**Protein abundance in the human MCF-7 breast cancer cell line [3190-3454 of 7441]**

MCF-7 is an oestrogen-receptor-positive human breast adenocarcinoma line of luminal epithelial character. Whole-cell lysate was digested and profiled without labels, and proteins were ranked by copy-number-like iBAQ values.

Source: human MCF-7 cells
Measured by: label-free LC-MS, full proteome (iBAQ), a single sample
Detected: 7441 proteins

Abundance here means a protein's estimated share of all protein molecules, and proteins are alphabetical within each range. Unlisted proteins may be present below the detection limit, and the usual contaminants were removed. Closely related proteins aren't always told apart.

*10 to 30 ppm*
gene	name
ABI2	Abl interactor 2
ACIN1	Apoptotic chromatin condensation inducer in the nucleus
ACOT9	Acyl-coenzyme A thioesterase 9, mitochondrial
ACOX3	Peroxisomal acyl-coenzyme A oxidase 3
ACSS1	Acetyl-coenzyme A synthetase 2-like, mitochondrial
ACSS2	Acetyl-coenzyme A synthetase, cytoplasmic
ADAM15	Disintegrin and metalloproteinase domain-containing protein 15
AIF1L	Allograft inflammatory factor 1-like
AKAP8L	A-kinase anchor protein 8-like
ALAD	Delta-aminolevulinic acid dehydratase
ALDH2	Aldehyde dehydrogenase, mitochondrial
ALG1	Chitobiosyldiphosphodolichol beta-mannosyltransferase
ANAPC4	Anaphase-promoting complex subunit 4
ANKRD17	Ankyrin repeat domain-containing protein 17
ANLN	Anillin
APOOL	MICOS complex subunit MIC27
APPL1	DCC-interacting protein 13-alpha
ARFGAP1	ADP-ribosylation factor GTPase-activating protein 1
ARHGEF2	Rho guanine nucleotide exchange factor 2
ATL2	Atlastin-2
ATP12A	Potassium-transporting ATPase alpha chain 2
ATP13A1	Endoplasmic reticulum transmembrane helix translocase
BCS1L	Mitochondrial chaperone BCS1
BLOC1S1	Biogenesis of lysosome-related organelles complex 1 subunit 1
BLOC1S5	Biogenesis of lysosome-related organelles complex 1 subunit 5
BORCS6	BLOC-1-related complex subunit 6
BPTF	Nucleosome-remodeling factor subunit BPTF
BRD3	Bromodomain-containing protein 3
BRF1	Transcription factor IIIB 90 kDa subunit
BRIP1	Fanconi anemia group J protein
BST2	Bone marrow stromal antigen 2
C5orf22	UPF0489 protein C5orf22
CASP2	Caspase-2
CCDC85C	Coiled-coil domain-containing protein 85C
CCDC93	Coiled-coil domain-containing protein 93
CCZ1/CCZ1B	Vacuolar fusion protein CCZ1 homolog
CDC16	Cell division cycle protein 16 homolog
CDC42EP4	Cdc42 effector protein 4
CEBPZ	CCAAT/enhancer-binding protein zeta
CFAP36	Cilia- and flagella-associated protein 36
CHDH	Choline dehydrogenase, mitochondrial
CHEK2	Serine/threonine-protein kinase Chk2
CHID1	Chitinase domain-containing protein 1
CHLSN	Protein cholesin
CHMP2A	Charged multivesicular body protein 2a
CLASP2	CLIP-associating protein 2
CNOT11	CCR4-NOT transcription complex subunit 11
COA7	Cytochrome c oxidase assembly factor 7
COG2	Conserved oligomeric Golgi complex subunit 2
COMMD10	COMM domain-containing protein 10
CREB1	Cyclic AMP-responsive element-binding protein 1
CRLF3	Cytokine receptor-like factor 3
CTU1	Cytoplasmic tRNA 2-thiolation protein 1
CUSTOS	Protein CUSTOS
CXXC1	CXXC-type zinc finger protein 1
DCAF11	DDB1- and CUL4-associated factor 11
DCAKD	Dephospho-CoA kinase domain-containing protein
DCTN5	Dynactin subunit 5
DDR1	Epithelial discoidin domain-containing receptor 1
DDX51	ATP-dependent RNA helicase DDX51
DHRS7B	Dehydrogenase/reductase SDR family member 7B
DLGAP4	Disks large-associated protein 4
DMAC2L	ATP synthase subunit s, mitochondrial
DNAJB6	DnaJ homolog subfamily B member 6
DNTTIP1	Deoxynucleotidyltransferase terminal-interacting protein 1
DPF2	Zinc finger protein ubi-d4
DR1	Protein Dr1
DSG2	Desmoglein-2
DUSP12	Dual specificity protein phosphatase 12
DYM	Dymeclin
EEF1AKMT1	EEF1A lysine methyltransferase 1
EIPR1	EARP and GARP complex-interacting protein 1
ELAVL4	ELAV-like protein 4
EPB41	Protein 4.1
ESRP2	Epithelial splicing regulatory protein 2
F8A1	40-kDa huntingtin-associated protein
FAM107B	Protein FAM107B
FAM177A1	Protein FAM177A1
FHIP2A	FHF complex subunit HOOK interacting protein 2A
FLOT1	Flotillin-1
FTO	Alpha-ketoglutarate-dependent dioxygenase FTO
FUCA1	Tissue alpha-L-fucosidase
FUT8	Alpha-(1,6)-fucosyltransferase
GALNT3	Polypeptide N-acetylgalactosaminyltransferase 3
GBF1	Golgi-specific brefeldin A-resistance guanine nucleotide exchange factor 1
GGPS1	Geranylgeranyl pyrophosphate synthase
GIGYF2	GRB10-interacting GYF protein 2
GIPC1	PDZ domain-containing protein GIPC1
GLMN	Glomulin
GLUL	Glutamine synthetase
GLYR1	Cytokine-like nuclear factor N-PAC
GNL3L	Guanine nucleotide-binding protein-like 3-like protein
GOLGA3	Golgin subfamily A member 3
GOLGA4	Golgin subfamily A member 4
GSE1	Genetic suppressor element 1
GTF2B	Transcription initiation factor IIB
GTF2E2	Transcription initiation factor IIE subunit beta
GTF2H3	General transcription factor IIH subunit 3
GUSB	Beta-glucuronidase
HNRNPH2	Heterogeneous nuclear ribonucleoprotein H2
HSPA2	Heat shock-related 70 kDa protein 2
IGF2R	Cation-independent mannose-6-phosphate receptor
IKBKG	NF-kappa-B essential modulator
INA	Alpha-internexin
INTS13	Integrator complex subunit 13
INTS3	Integrator complex subunit 3
INTS9	Integrator complex subunit 9
IREB2	Iron-responsive element-binding protein 2
KCMF1	E3 ubiquitin-protein ligase KCMF1
KIF4A	Chromosome-associated kinesin KIF4A
KLC2	Kinesin light chain 2
KLHDC4	Kelch domain-containing protein 4
LBR	Delta(14)-sterol reductase LBR
LCP2	Lymphocyte cytosolic protein 2
LLGL1	Lethal(2) giant larvae protein homolog 1
LLGL2	LLGL scribble cell polarity complex component 2
LRRC58	Leucine-rich repeat-containing protein 58
LYSMD1	LysM and putative peptidoglycan-binding domain-containing protein 1
MAN2A1	Alpha-mannosidase 2
MARS2	Methionine--tRNA ligase, mitochondrial
MBLAC2	Acyl-coenzyme A thioesterase MBLAC2
MEAF6	Chromatin modification-related protein MEAF6
METTL26	Methyltransferase-like 26
MIDEAS	Mitotic deacetylase-associated SANT domain protein
MITD1	MIT domain-containing protein 1
MMUT	Methylmalonyl-CoA mutase, mitochondrial
MRPL28	Large ribosomal subunit protein bL28m
MRPL3	Large ribosomal subunit protein uL3m
MRPL30	Large ribosomal subunit protein uL30m
MRPS15	Small ribosomal subunit protein uS15m
MTCH1	Mitochondrial carrier homolog 1
MTHFS	5-formyltetrahydrofolate cyclo-ligase
MTIF3	Translation initiation factor IF-3, mitochondrial
MYO5C	Unconventional myosin-Vc
NAA30	N-alpha-acetyltransferase 30
NDUFA11	NADH dehydrogenase [ubiquinone] 1 alpha subcomplex subunit 11
NDUFA13	NADH dehydrogenase [ubiquinone] 1 alpha subcomplex subunit 13
NDUFA9	NADH dehydrogenase [ubiquinone] 1 alpha subcomplex subunit 9, mitochondrial
NDUFB7	NADH dehydrogenase [ubiquinone] 1 beta subcomplex subunit 7
NDUFC2/NDUFC2-KCTD14	NADH dehydrogenase [ubiquinone] 1 subunit C2
NDUFS2	NADH dehydrogenase [ubiquinone] iron-sulfur protein 2, mitochondrial
NFKB2	Nuclear factor NF-kappa-B p100 subunit
NKX3-1	Homeobox protein Nkx-3.1
NOL9	Polynucleotide 5'-hydroxyl-kinase NOL9
NRM	Nurim
NUDT1	Oxidized purine nucleoside triphosphate hydrolase
NUDT2	Bis(5'-nucleosyl)-tetraphosphatase [asymmetrical]
NUP43	Nucleoporin Nup43
OAS3	2'-5'-oligoadenylate synthase 3
ORC4	Origin recognition complex subunit 4
OSBPL1A	Oxysterol-binding protein-related protein 1
OSTF1	Osteoclast-stimulating factor 1
OXR1	Oxidation resistance protein 1
P4HA2	Prolyl 4-hydroxylase subunit alpha-2
PACSIN1	Protein kinase C and casein kinase substrate in neurons protein 1
PALLD	Palladin
PARN	Poly(A)-specific ribonuclease PARN
PAXBP1	PAX3- and PAX7-binding protein 1
PCIF1	mRNA (2'-O-methyladenosine-N(6)-)-methyltransferase
PDPR	Pyruvate dehydrogenase phosphatase regulatory subunit, mitochondrial
PFKFB2	6-phosphofructo-2-kinase/fructose-2,6-bisphosphatase 2
PHC3	Polyhomeotic-like protein 3
PHYHIPL	Phytanoyl-CoA hydroxylase-interacting protein-like
PI4K2A	Phosphatidylinositol 4-kinase type 2-alpha
PIGK	GPI-anchor transamidase
POGZ	Pogo transposable element with ZNF domain
POLA1	DNA polymerase alpha catalytic subunit
POLD4	DNA polymerase delta subunit 4
POLDIP2	Polymerase delta-interacting protein 2
POLR1F	DNA-directed RNA polymerase I subunit RPA43
POLR3F	DNA-directed RNA polymerase III subunit RPC6
PPCDC	Phosphopantothenoylcysteine decarboxylase
PPIL2	RING-type E3 ubiquitin-protein ligase PPIL2
PRKAR1A	cAMP-dependent protein kinase type I-alpha regulatory subunit
PTEN	Phosphatidylinositol 3,4,5-trisphosphate 3-phosphatase and dual-specificity protein phosphatase PTEN
PTGR3	Prostaglandin reductase 3
PTPMT1	Phosphatidylglycerophosphatase and protein-tyrosine phosphatase 1
PUM2	Pumilio homolog 2
RAB3GAP2	Rab3 GTPase-activating protein non-catalytic subunit
RB1	Retinoblastoma-associated protein
RBBP6	E3 ubiquitin-protein ligase RBBP6
RBM24/RBM38	RNA-binding protein 24
RBSN	Rabenosyn-5
RCOR3	REST corepressor 3
RFXAP	Regulatory factor X-associated protein
RIF1	Telomere-associated protein RIF1
RIPK1	Receptor-interacting serine/threonine-protein kinase 1
RNASEH2B	Ribonuclease H2 subunit B
RNF126	E3 ubiquitin-protein ligase RNF126
RNF20	E3 ubiquitin-protein ligase BRE1A
RNGTT	mRNA-capping enzyme
RTN4	Reticulon-4
SAR1B	Small COPII coat GTPase SAR1B
SBNO1	Protein strawberry notch homolog 1
SCO2	Protein SCO2 homolog, mitochondrial
SDF2	Stromal cell-derived factor 2
SELENOS	Selenoprotein S
SFSWAP	Splicing factor, suppressor of white-apricot homolog
SH3BGRL	Adapter SH3BGRL
SIL1	Nucleotide exchange factor SIL1
SLAIN2	SLAIN motif-containing protein 2
SLC25A15	Mitochondrial ornithine transporter 1
SLC27A4	Long-chain fatty acid transport protein 4
SLC66A3	Solute carrier family 66 member 3
SMYD5	Protein-lysine N-trimethyltransferase SMYD5
SNAPIN	SNARE-associated protein Snapin
SNX17	Sorting nexin-17
SNX8	Sorting nexin-8
SORT1	Sortilin
SPAG9	C-Jun-amino-terminal kinase-interacting protein 4
SPDEF	SAM pointed domain-containing Ets transcription factor
SPINDOC	Spindlin interactor and repressor of chromatin-binding protein
SPINT1	Kunitz-type protease inhibitor 1
SPRYD4	SPRY domain-containing protein 4
SQOR	Sulfide:quinone oxidoreductase, mitochondrial
SRA1	Steroid receptor RNA activator 1
STAT2	Signal transducer and activator of transcription 2
STK10	Serine/threonine-protein kinase 10
STK38	Serine/threonine-protein kinase 38
STMN3	Stathmin-3
STRBP	Spermatid perinuclear RNA-binding protein
STRIP1	Striatin-interacting protein 1
STX10	Syntaxin-10
SUMF1	Formylglycine-generating enzyme
SUPT6H	Transcription elongation factor SPT6
SYNGR1	Synaptogyrin-1
SZRD1	SUZ RNA-binding domain-containing
TBC1D23	TBC1 domain family member 23
TBL3	Transducin beta-like protein 3
TCEAL3/TCEAL5/TCEAL6	Transcription elongation factor A protein-like 3
TEAD1/TEAD4	Transcriptional enhancer factor TEF-1
TEX264	Testis-expressed protein 264
TFAP2D	Transcription factor AP-2-delta
THG1L	Probable tRNA(His) guanylyltransferase
THRAP3	Thyroid hormone receptor-associated protein 3
TIMM29	Mitochondrial import inner membrane translocase subunit Tim29
TMEM161A	Transmembrane protein 161A
TMEM165	Putative divalent cation/proton antiporter TMEM165
TMEM237	Transmembrane protein 237
TMX2	Thioredoxin-related transmembrane protein 2
TNIP1	TNFAIP3-interacting protein 1
TRAF2	TNF receptor-associated factor 2
TRAPPC9	Trafficking protein particle complex subunit 9
TRIM26	Tripartite motif-containing protein 26
TXNDC9	Thioredoxin domain-containing protein 9
UAP1	UDP-N-acetylhexosamine pyrophosphorylase
UBE2R2	Ubiquitin-conjugating enzyme E2 R2
UBXN4	UBX domain-containing protein 4
UBXN6	UBX domain-containing protein 6
UHRF1	E3 ubiquitin-protein ligase UHRF1
UNC119	Protein unc-119 homolog A
UQCC3	Ubiquinol-cytochrome-c reductase complex assembly factor 3
UQCR10	Cytochrome b-c1 complex subunit 9
VPS16	Vacuolar protein sorting-associated protein 16 homolog
VPS18	Vacuolar protein sorting-associated protein 18 homolog
VWA8	von Willebrand factor A domain-containing protein 8
WDR33	pre-mRNA 3' end processing protein WDR33
WIPF2	WAS/WASL-interacting protein family member 2
XIAP	E3 ubiquitin-protein ligase XIAP
XPNPEP3	Xaa-Pro aminopeptidase 3
YRDC	Threonylcarbamoyl-AMP synthase
ZCCHC8	Zinc finger CCHC domain-containing protein 8
ZNF185	Zinc finger protein 185
ZNF24	Zinc finger protein 24
ZNRF2	E3 ubiquitin-protein ligase ZNRF2